## Proteome changes in human PANC-1 pancreatic cancer cells infected with IL-2-armed vaccinia virus vvDD-IL2 [1-214 of 429]

PANC-1 pancreatic carcinoma cells were infected for 24 h at a multiplicity of infection of 0.1 with vvDD-IL2 and compared with mock-infected cells. vvDD is a tumour-selective vaccinia virus lacking the viral thymidine kinase and vaccinia growth factor genes. This version also encodes the cytokine IL-2, which is intended to activate natural killer cells. Both vaccinia and host proteins were quantified.

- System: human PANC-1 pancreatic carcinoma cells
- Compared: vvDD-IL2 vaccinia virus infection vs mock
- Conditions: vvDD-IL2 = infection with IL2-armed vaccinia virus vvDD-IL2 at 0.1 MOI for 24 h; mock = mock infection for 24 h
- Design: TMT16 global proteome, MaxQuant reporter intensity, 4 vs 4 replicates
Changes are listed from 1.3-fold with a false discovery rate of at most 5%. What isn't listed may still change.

Of 8138 proteins compared, 244 were higher and 185 lower in “vvDD-IL2” than in “mock”.

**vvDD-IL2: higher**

| gene name | protein | organism | factor | same direction in | q |
| --- | --- | --- | --- | --- | --- |
| OPG053 | Entry-fusion complex associated protein OPG083 | Vaccinia virus | 26x | 4/4 | 3e-05 |
| OPG050 | Protein OPG050 | Vaccinia virus | 15x | 4/4 | 0.001 |
| OPG055 | Protein OPG055 | Vaccinia virus | 13x | 4/4 | 2e-05 |
| OPG038 | Early protein OPG038 | Vaccinia virus | 12x | 4/4 | 4e-07 |
| OPG154 | Protein OPG154 | Vaccinia virus | 11x | 4/4 | 6e-05 |
| OPG073 | Core protein OPG073 | Vaccinia virus | 11x | 4/4 | 8e-06 |
| VACWR025 | Complement control protein C3 | Vaccinia virus | 10x | 4/4 | 0.0002 |
| OPG125 | Scaffold protein OPG125 | Vaccinia virus | 10x | 4/4 | 9e-05 |
| VACWR020 | Protein C8 | Vaccinia virus | 9.1x | 4/4 | 1e-05 |
| OPG075 | Glutaredoxin-1 | Vaccinia virus | 8.6x | 4/4 | 2e-06 |
| OPG209 | Protein OPG209 | Vaccinia virus | 8.4x | 4/4 | 1e-06 |
| OPG162 | Protein OPG162 | Vaccinia virus | 8.1x | 4/4 | 3e-05 |
| OPG096 | Protein OPG096 | Vaccinia virus | 8x | 4/4 | 4e-07 |
| OPG077 | Telomere-binding protein OPG077 | Vaccinia virus | 7.6x | 4/4 | 3e-06 |
| VACWR026 | Kelch repeat protein C2 | Vaccinia virus | 7.5x | 4/4 | 2e-06 |
| OPG100 | Virion assembly protein OPG100 | Vaccinia virus | 7.5x | 4/4 | 9e-05 |
| OPG051 | Protein OPG051 | Vaccinia virus | 7.5x | 4/4 | 4e-05 |
| OPG172 | Protein A43 | Vaccinia virus | 7.4x | 4/4 | 1e-06 |
| OPG066 | DNA-directed RNA polymerase 30 kDa polypeptide | Vaccinia virus | 7.4x | 4/4 | 4e-06 |
| OPG157 | Protein OPG157 | Vaccinia virus | 7.1x | 4/4 | 0.0003 |
| OPG180 | DNA ligase | Vaccinia virus | 7x | 4/4 | 4e-07 |
| OPG079 | Protein OPG079 | Vaccinia virus | 6.8x | 4/4 | 1e-08 |
| VACWR165 | Protein A40 | Vaccinia virus | 6.8x | 4/4 | 5e-06 |
| OPG204 | Soluble interferon alpha/beta receptor OPG204 | Vaccinia virus | 6.6x | 4/4 | 3e-07 |
| OPG166 | Protein OPG166 | Vaccinia virus | 6.5x | 4/4 | 1e-06 |
| OPG187 | B1 kinase | Vaccinia virus | 6.5x | 4/4 | 3e-07 |
| OPG146 | Protein OPG146 | Vaccinia virus | 6.3x | 4/4 | 1e-06 |
| OPG112 | Late protein OPG112 | Vaccinia virus | 6.2x | 4/4 | 3e-07 |
| OPG156 | DNA-directed RNA polymerase 35 kDa subunit | Vaccinia virus | 6.2x | 4/4 | 6e-07 |
| OPG098 | Core protein VP8 | Vaccinia virus | 6.1x | 4/4 | 4e-05 |
| OPG119 | DNA-directed RNA polymerase 18 kDa subunit | Vaccinia virus | 5.9x | 4/4 | 4e-06 |
| KBTB1 | Kelch repeat and BTB domain-containing protein A55 | Vaccinia virus | 5.9x | 4/4 | 5e-06 |
| OPG185 | Protein OPG185 | Vaccinia virus | 5.9x | 4/4 | 7e-06 |
| OPG002 | Truncated CrmB protein | Vaccinia virus | 5.9x | 4/4 | 2e-05 |
| OPG144 | Virion membrane protein OPG144 precursor | Vaccinia virus | 5.8x | 4/4 | 3e-06 |
| OPG190 | Protein OPG190 | Vaccinia virus | 5.8x | 4/4 | 4e-06 |
| OPG097 | Protein OPG097 | Vaccinia virus | 5.8x | 4/4 | 0.0001 |
| OPG127 | Viral late gene transcription factor 3 | Vaccinia virus | 5.7x | 4/4 | 2e-06 |
| OPG029 | IFN signaling evasion protein OPG029 | Vaccinia virus | 5.6x | 4/4 | 5e-07 |
| OPG153 | Envelop protein OPG153 | Vaccinia virus | 5.5x | 4/4 | 4e-05 |
| OPG105 | DNA-directed RNA polymerase 147 kDa polypeptide | Vaccinia virus | 5.5x | 4/4 | 1e-06 |
| OPG108 | Envelope protein OPG108 | Vaccinia virus | 5.4x | 4/4 | 9e-06 |
| OPG089 | Putative nuclease OPG089 | Vaccinia virus | 5.4x | 4/4 | 8e-07 |
| OPG040 | Superinfection exclusion protein | Vaccinia virus | 5.4x | 4/4 | 2e-07 |
| OPG088 | Glutaredoxin-2 | Vaccinia virus | 5.4x | 4/4 | 0.004 |
| OPG139 | Virion membrane protein OPG139 | Vaccinia virus | 5.4x | 4/4 | 0.0004 |
| OPG132 | Virion morphogenesis protein OPG132 | Vaccinia virus | 5.3x | 4/4 | 1e-08 |
| OPG145 | Transcript termination protein OPG145 | Vaccinia virus | 5.3x | 4/4 | 2e-06 |
| OPG082 | Telomere-binding protein OPG082 | Vaccinia virus | 5.3x | 4/4 | 2e-06 |
| OPG035 | Protein OPG035 | Vaccinia virus | 5.3x | 4/4 | 3e-07 |
| OPG039 | Interferon antagonist OPG040 | Vaccinia virus | 5.2x | 4/4 | 2e-06 |
| OPG136 | Major core protein OPG136 precursor | Vaccinia virus | 5.2x | 4/4 | 4e-05 |
| OPG131 | DNA-directed RNA polymerase 19 kDa subunit | Vaccinia virus | 5.2x | 4/4 | 3e-07 |
| OPG160 | DNA packaging protein OPG160 | Vaccinia virus | 5.1x | 4/4 | 3e-05 |
| OPG046 | Deoxyuridine 5'-triphosphate nucleotidohydrolase | Vaccinia virus | 5.1x | 4/4 | 2e-07 |
| OPG054 | Serine/threonine-protein kinase 2 | Vaccinia virus | 5.1x | 4/4 | 0.0001 |
| OPG170 | Protein OPG170 | Vaccinia virus | 5x | 4/4 | 6e-07 |
| VACWR163 | Semaphorin-like protein A39 | Vaccinia virus | 5x | 4/4 | 3e-05 |
| OPG193 | Soluble interferon gamma receptor OPG193 | Vaccinia virus | 4.9x | 4/4 | 7e-07 |
| OPG056 | Protein OPG056 | Vaccinia virus | 4.9x | 4/4 | 1e-06 |
| OPG122 | mRNA-decapping protein OPG122 | Vaccinia virus | 4.9x | 4/4 | 1e-05 |
| VACWR199 | Ankyrin repeat protein B19 | Vaccinia virus | 4.9x | 4/4 | 4e-05 |
| OPG065 | RNA-binding protein OPG065 | Vaccinia virus | 4.9x | 4/4 | 4e-06 |
| OPG037 | Inhibitor of Apoptosis OPG037 | Vaccinia virus | 4.9x | 4/4 | 6e-07 |
| VACWR153.5 | Uncharacterized protein A30.5 | Vaccinia virus | 4.9x | 4/4 | 5e-05 |
| VACWR085 | Assembly protein G7 | Vaccinia virus | 4.9x | 4/4 | 0.0001 |
| KIFC2 | Kinesin-like protein KIFC2 | Homo sapiens | 4.8x | 4/4 | 3e-05 |
| OPG171 | Profilin | Vaccinia virus | 4.8x | 4/4 | 0.0001 |
| VACWR178 | Protein A52 | Vaccinia virus | 4.8x | 4/4 | 4e-06 |
| OPG201 | Interleukin-1-binding protein | Vaccinia virus | 4.8x | 4/4 | 0.0001 |
| OPG057 | Envelope phospholipase OPG057 | Vaccinia virus | 4.8x | 4/4 | 4e-05 |
| OPG106 | Dual specificity protein phosphatase OPG106 | Vaccinia virus | 4.8x | 4/4 | 0.0004 |
| OPG087 | Late transcription elongation factor OPG087 | Vaccinia virus | 4.7x | 4/4 | 1e-06 |
| OPG042 | Virion nicking-joining enzyme | Vaccinia virus | 4.6x | 4/4 | 4e-06 |
| VACWR175 | Protein A49R | Vaccinia virus | 4.6x | 4/4 | 8e-07 |
| VACWR148 | A-type inclusion protein A25 | Vaccinia virus | 4.6x | 4/4 | 8e-06 |
| OPG031 | Protein C4 | Vaccinia virus | 4.5x | 4/4 | 5e-07 |
| OPG083 | Core protease OPG083 | Vaccinia virus | 4.5x | 4/4 | 0.0003 |
| OPG117 | Uncoating factor OPG117 | Vaccinia virus | 4.5x | 4/4 | 2e-07 |
| OPG072 | Probable FAD-linked sulfhydryl oxidase OPG072 | Vaccinia virus | 4.5x | 4/4 | 0.0001 |
| OPG064 | Protein OPG064 | Vaccinia virus | 4.5x | 4/4 | 5e-06 |
| OPG129 | Major core protein OPG129 | Vaccinia virus | 4.4x | 4/4 | 4e-05 |
| OPG199 | Serine proteinase inhibitor 2 | Vaccinia virus | 4.4x | 4/4 | 3e-07 |
| OPG173 | Protein OPG173 | Vaccinia virus | 4.4x | 4/4 | 1e-06 |
| OPG074 | Protein OPG074 | Vaccinia virus | 4.4x | 4/4 | 2e-07 |
| OPG107 | Protein OPG107 | Vaccinia virus | 4.4x | 4/4 | 0.0002 |
| OPG181 | Protein OPG181 | Vaccinia virus | 4.4x | 4/4 | 2e-07 |
| OPG30 | Protein OPG030 | Vaccinia virus | 4.4x | 4/4 | 4e-07 |
| OPG128 | Protein OPG128 | Vaccinia virus | 4.4x | 4/4 | 0.0002 |
| OPG126 | Viral late gene transcription factor 2 | Vaccinia virus | 4.3x | 4/4 | 3e-07 |
| OPG071 | DNA polymerase | Vaccinia virus | 4.3x | 4/4 | 2e-07 |
| OPG155 | Envelope protein OPG155 | Vaccinia virus | 4.3x | 4/4 | 0.0006 |
| OPG150 | Intermediate transcription factor 3 large subunit | Vaccinia virus | 4.3x | 4/4 | 2e-07 |
| OPG116 | Uracil-DNA glycosylase | Vaccinia virus | 4.3x | 4/4 | 3e-06 |
| OPG027 | Interferon antagonist OPG027 | Vaccinia virus | 4.3x | 4/4 | 2e-07 |
| OPG094 | Entry-fusion complex protein OPG094 | Vaccinia virus | 4.2x | 4/4 | 0.0001 |
| OPG048 | Ribonucleoside-diphosphate reductase small chain | Vaccinia virus | 4.2x | 4/4 | 7e-07 |
| OPG103 | DNA-directed RNA polymerase 22 kDa subunit | Vaccinia virus | 4.2x | 4/4 | 4e-06 |
| OPG034 | Protein OPG034 | Vaccinia virus | 4.2x | 4/4 | 3e-07 |
| OPG022 | Interleukin-18-binding protein | Vaccinia virus | 4.2x | 4/4 | 1e-06 |
| OPG178 | Thymidylate kinase | Vaccinia virus | 4.2x | 4/4 | 2e-07 |
| OPG113 | mRNA-capping enzyme catalytic subunit | Vaccinia virus | 4.1x | 4/4 | 9e-07 |
| OPG084 | RNA helicase NPH-II | Vaccinia virus | 4.1x | 4/4 | 0.0002 |
| OPG137 | Protein OPG137 | Vaccinia virus | 4.1x | 4/4 | 4e-05 |
| OPG134 | Intermediate transcription factor 3 small subunit | Vaccinia virus | 4x | 4/4 | 4e-07 |
| OPG147 | Virion membrane protein OPG147 | Vaccinia virus | 4x | 4/4 | 0.0005 |
| OPG151 | DNA-directed RNA polymerase 133 kDa polypeptide | Vaccinia virus | 3.9x | 4/4 | 3e-06 |

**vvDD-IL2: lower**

| gene name | protein name | factor | same direction in | q |
| --- | --- | --- | --- | --- |
| CNBP | CCHC-type zinc finger nucleic acid binding protein | 4.8x | 4/4 | 0.01 |
| MAST3 | Microtubule-associated serine/threonine-protein kinase 3 | 2.8x | 4/4 | 7e-05 |
| RNF4 | E3 ubiquitin-protein ligase RNF4 | 2.6x | 4/4 | 0.005 |
| IFIT1 | Antiviral innate immune response effector IFIT1 | 2.5x | 4/4 | 2e-06 |
| EWSR1 | RNA-binding protein EWS | 2.5x | 4/4 | 0.009 |
| IFIT5 | Interferon-induced protein with tetratricopeptide repeats 5 | 2.5x | 4/4 | 3e-05 |
| MT2A/MT1X/MT1G | Metallothionein-2 | 2.2x | 4/4 | 0.05 |
| POLR2K | DNA-directed RNA polymerases I, II, and III subunit RPABC4 | 2.1x | 4/4 | 0.02 |
| IFIT2 | Interferon-induced protein with tetratricopeptide repeats 2 | 2x | 4/4 | 7e-05 |
| EPHA2 | Ephrin type-A receptor 2 | 2x | 4/4 | 0.0005 |
| KIFAP3 | Kinesin-associated protein 3 | 1.9x | 4/4 | 0.04 |
| EPHB2 | Ephrin type-B receptor 2 | 1.9x | 4/4 | 0.002 |
| ASF1B | Histone chaperone ASF1B | 1.9x | 4/4 | 0.05 |
| APEX2 | DNA-(apurinic or apyrimidinic site) endonuclease 2 | 1.9x | 4/4 | 0.0004 |
| NRIP1 | Nuclear receptor-interacting protein 1 | 1.8x | 4/4 | 0.002 |
| DCAF15 | DDB1- and CUL4-associated factor 15 | 1.8x | 4/4 | 0.003 |
| LIPG | Endothelial lipase | 1.8x | 4/4 | 0.004 |
| RARA | Retinoic acid receptor alpha | 1.8x | 4/4 | 0.004 |
| ZFP36L1 | mRNA decay activator protein ZFP36L1 | 1.8x | 4/4 | 0.02 |
| EPB41L5 | Band 4.1-like protein 5 | 1.7x | 4/4 | 6e-05 |
| GATA5 | Transcription factor GATA-5 | 1.7x | 4/4 | 0.008 |
| CCL2 | C-C motif chemokine 2 | 1.7x | 4/4 | 0.001 |
| TIMP1 | Metalloproteinase inhibitor 1 | 1.7x | 4/4 | 0.02 |
| KLF10 | Krueppel-like factor 10 | 1.7x | 4/4 | 6e-05 |
| NACA | Nascent polypeptide-associated complex subunit alpha, muscle-specific form | 1.7x | 4/4 | 0.05 |
| PNPLA2 | Patatin-like phospholipase domain-containing protein 2 | 1.7x | 4/4 | 0.005 |
| EPB41L4B | Band 4.1-like protein 4B | 1.7x | 4/4 | 0.004 |
| FHL2 | Four and a half LIM domains protein 2 | 1.7x | 4/4 | 0.04 |
| ELOF1 | Transcription elongation factor 1 homolog | 1.6x | 4/4 | 0.05 |
| MRFAP1 | MORF4 family-associated protein 1 | 1.6x | 4/4 | 0.02 |
| CSF1 | Macrophage colony-stimulating factor 1 | 1.6x | 4/4 | 0.0007 |
| FGFRL1 | Fibroblast growth factor receptor-like 1 | 1.6x | 4/4 | 0.0007 |
| CCT5 | T-complex protein 1 subunit epsilon | 1.6x | 4/4 | 0.04 |
| SEMA3F | Semaphorin-3F | 1.6x | 4/4 | 0.004 |
| RTL8C/RTL8A | Retrotransposon Gag-like protein 8C | 1.6x | 4/4 | 0.0005 |
| GPSM2 | G-protein-signaling modulator 2 | 1.6x | 4/4 | 0.02 |
| AKIRIN2 | Akirin-2 | 1.6x | 4/4 | 0.001 |
| BTBD10 | BTB/POZ domain-containing protein 10 | 1.6x | 4/4 | 0.002 |
| TNFRSF21 | Tumor necrosis factor receptor superfamily member 21 | 1.6x | 4/4 | 0.005 |
| MMP2 | 72 kDa type IV collagenase | 1.6x | 4/4 | 0.001 |
| GNA12 | Guanine nucleotide-binding protein subunit alpha-12 | 1.6x | 4/4 | 0.02 |
| SLC35F3 | Solute carrier family 35 member F3 | 1.6x | 4/4 | 0.04 |
| GPANK1 | G patch domain and ankyrin repeat-containing protein 1 | 1.6x | 4/4 | 0.004 |
| RASA2 | Ras GTPase-activating protein 2 | 1.6x | 4/4 | 0.0002 |
| B3GNT7 | UDP-GlcNAc:betaGal beta-1,3-N-acetylglucosaminyltransferase 7 | 1.6x | 4/4 | 0.0009 |
| TCP1 | T-complex protein 1 subunit alpha | 1.6x | 4/4 | 0.05 |
| DENND4C | DENN domain-containing protein 4C | 1.6x | 4/4 | 0.0001 |
| MFGE8 | Lactadherin | 1.6x | 4/4 | 0.01 |
| CLDN4 | Claudin-4 | 1.6x | 4/4 | 0.004 |
| TOB1 | Protein Tob1 | 1.5x | 4/4 | 0.006 |
| H3C15/H3C1/H3-4 | Histone H3.2 | 1.5x | 4/4 | 0.02 |
| RFWD3 | E3 ubiquitin-protein ligase RFWD3 | 1.5x | 4/4 | 0.007 |
| KLF6 | Krueppel-like factor 6 | 1.5x | 4/4 | 0.04 |
| CAPNS1 | Calpain small subunit 1 | 1.5x | 4/4 | 0.05 |
| MAGED1 | Melanoma-associated antigen D1 | 1.5x | 4/4 | 0.0005 |
| TRAIP | E3 ubiquitin-protein ligase TRAIP | 1.5x | 4/4 | 0.004 |
| MAP4K2 | Mitogen-activated protein kinase kinase kinase kinase 2 | 1.5x | 4/4 | 0.002 |
| SREBF1 | Sterol regulatory element-binding protein 1 | 1.5x | 4/4 | 0.04 |
| DKK1 | Dickkopf-related protein 1 | 1.5x | 4/4 | 0.009 |
| MYO10 | Unconventional myosin-X | 1.5x | 4/4 | 0.005 |
| CTSS | Cathepsin S | 1.5x | 4/4 | 0.0009 |
| FBLN1 | Fibulin-1 | 1.5x | 4/4 | 0.04 |
| TRIM25 | E3 ubiquitin/ISG15 ligase TRIM25 | 1.5x | 4/4 | 0.01 |
| CDCA7 | Cell division cycle-associated protein 7 | 1.5x | 4/4 | 0.001 |
| TERT | Telomerase reverse transcriptase | 1.5x | 4/4 | 0.05 |
| CKS1B | Cyclin-dependent kinases regulatory subunit 1 | 1.5x | 4/4 | 0.04 |
| MAP3K20 | Mitogen-activated protein kinase kinase kinase 20 | 1.5x | 4/4 | 0.0004 |
| TARS3 | Threonine--tRNA ligase 2, cytoplasmic | 1.5x | 4/4 | 0.04 |
| KCTD10 | BTB/POZ domain-containing adapter for CUL3-mediated RhoA degradation protein 3 | 1.5x | 4/4 | 0.02 |
| LRRC1 | Leucine-rich repeat-containing protein 1 | 1.5x | 4/4 | 0.0002 |
| APLP2 | Amyloid beta precursor like protein 2 | 1.5x | 4/4 | 0.002 |
| USP35 | Ubiquitin carboxyl-terminal hydrolase 35 | 1.5x | 4/4 | 0.01 |
| RHPN2 | Rhophilin-2 | 1.5x | 4/4 | 0.02 |
| EXOC1 | Exocyst complex component 1 | 1.5x | 4/4 | 0.03 |
| CRABP2 | Cellular retinoic acid-binding protein 2 | 1.5x | 4/4 | 0.02 |
| PHLDA2 | Pleckstrin homology-like domain family A member 2 | 1.5x | 4/4 | 0.002 |
| CDCP1 | CUB domain-containing protein 1 | 1.5x | 4/4 | 0.009 |
| TSPYL1 | Testis-specific Y-encoded-like protein 1 | 1.5x | 4/4 | 0.003 |
| MARCHF7 | E3 ubiquitin-protein ligase MARCHF7 | 1.5x | 4/4 | 0.02 |
| CCT7 | T-complex protein 1 subunit eta | 1.5x | 4/4 | 0.05 |
| RTL6 | Retrotransposon Gag-like protein 6 | 1.5x | 4/4 | 0.0007 |
| ZFAND5 | AN1-type zinc finger protein 5 | 1.4x | 4/4 | 0.04 |
| CDKN1A | Cyclin-dependent kinase inhibitor 1 | 1.4x | 4/4 | 0.009 |
| STMN3 | Stathmin-3 | 1.4x | 4/4 | 0.0009 |
| RBSN | Rabenosyn-5 | 1.4x | 4/4 | 0.005 |
| ZNFX1 | NFX1-type zinc finger-containing protein 1 | 1.4x | 4/4 | 0.004 |
| TCEANC2 | Transcription elongation factor A N-terminal and central domain-containing protein 2 | 1.4x | 4/4 | 0.02 |
| TNRC18 | Trinucleotide repeat-containing gene 18 protein | 1.4x | 4/4 | 0.002 |
| PRSS23 | Serine protease 23 | 1.4x | 4/4 | 0.003 |
| RTF2 | Replication termination factor 2 | 1.4x | 4/4 | 0.0004 |
| RASL11A | Ras-like protein family member 11A | 1.4x | 4/4 | 0.04 |
| PCDHGC3/PCDHGA7/PCDHGC5/… | Protocadherin gamma-C3 | 1.4x | 4/4 | 0.02 |
| PRELID1 | PRELI domain-containing protein 1, mitochondrial | 1.4x | 4/4 | 0.01 |
| PPRC1 | Peroxisome proliferator-activated receptor gamma coactivator-related protein 1 | 1.4x | 4/4 | 0.002 |
| KLF16 | Krueppel-like factor 16 | 1.4x | 4/4 | 0.003 |
| PARP14 | Protein mono-ADP-ribosyltransferase PARP14 | 1.4x | 4/4 | 0.0002 |
| FLYWCH1 | FLYWCH-type zinc finger-containing protein 1 | 1.4x | 4/4 | 0.03 |
| BAHD1 | Bromo adjacent homology domain-containing 1 protein | 1.4x | 4/4 | 0.001 |
| SOX4 | Transcription factor SOX-4 | 1.4x | 4/4 | 0.03 |
| TIMP2 | Metalloproteinase inhibitor 2 | 1.4x | 4/4 | 0.0005 |
| DDA1 | DET1- and DDB1-associated protein 1 | 1.4x | 4/4 | 0.02 |
| IFIT3 | Interferon-induced protein with tetratricopeptide repeats 3 | 1.4x | 4/4 | 0.02 |
| SOX9 | Transcription factor SOX-9 | 1.4x | 4/4 | 0.04 |
| ZNF587/ZNF417 | Zinc finger protein 587 | 1.4x | 4/4 | 0.04 |
| RLIM | E3 ubiquitin-protein ligase RLIM | 1.4x | 4/4 | 0.006 |
| CYFIP1 | Cytoplasmic FMR1-interacting protein 1 | 1.4x | 4/4 | 0.04 |
| C4orf46 | Renal cancer differentiation gene 1 protein | 1.4x | 4/4 | 0.003 |

The increases are dominated by vaccinia proteins, including core, virion assembly and immune-evasion proteins such as a soluble interferon alpha/beta receptor. Among host proteins, CNBP, metallothioneins and the interferon-induced IFIT1, IFIT2 and IFIT5 decreased. The unarmed vvDD virus produced largely the same pattern, so most of these changes reflect vaccinia infection rather than the IL-2 transgene.